Kifap3 (kinesin-associated protein 3), Cavia porcellus [XP_005008548.1]

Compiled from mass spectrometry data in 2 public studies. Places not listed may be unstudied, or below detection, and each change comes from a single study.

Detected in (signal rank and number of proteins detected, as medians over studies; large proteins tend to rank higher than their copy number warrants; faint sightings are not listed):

- retina [no. 3100 of 6600 (1 study)]

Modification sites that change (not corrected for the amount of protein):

- S102 phosphorylation (XP_005008548.1): left ventricle free wall of guinea pig hearts | aortic constriction plus isoproterenol heart failure vs sham control | 2.7-fold higher (n=4)
- S102 phosphorylation (XP_005008548.1): left ventricle free wall of guinea pig hearts | SB p38 inhibitor treatment vs no inhibitor, both in aortic constriction plus isoproterenol heart failure | 2.2-fold lower (n=4)